# Ces2g Carboxylic ester hydrolase, Rattus norvegicus [A0A0G2K0C1]

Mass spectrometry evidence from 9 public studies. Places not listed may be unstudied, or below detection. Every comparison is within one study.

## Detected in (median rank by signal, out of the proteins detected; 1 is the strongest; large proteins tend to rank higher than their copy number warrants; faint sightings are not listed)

kidney: no. 360 of 5100 (3 studies, 350 to 1300)
kidney tubules: no. 780 of 5900 (1 study)
glomerulus: no. 1300 of 6200 (1 study)
lung: no. 1300 of 5100 (1 study)
liver: no. 2100 of 3900 (4 studies, 1100 to 2500)

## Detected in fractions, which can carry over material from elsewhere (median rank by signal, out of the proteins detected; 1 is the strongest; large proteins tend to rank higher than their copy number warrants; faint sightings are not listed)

liver, microsomes: no. 1400 of 5400 (1 study)

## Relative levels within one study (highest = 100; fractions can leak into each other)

kidney 100, lung 14

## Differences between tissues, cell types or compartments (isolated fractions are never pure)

tubules vs glomeruli, after ex vivo perifusion, in Rattus norvegicus: 2.1× higher (n=3)
lung vs kidney, in Rattus norvegicus: 7.5× lower (n=4)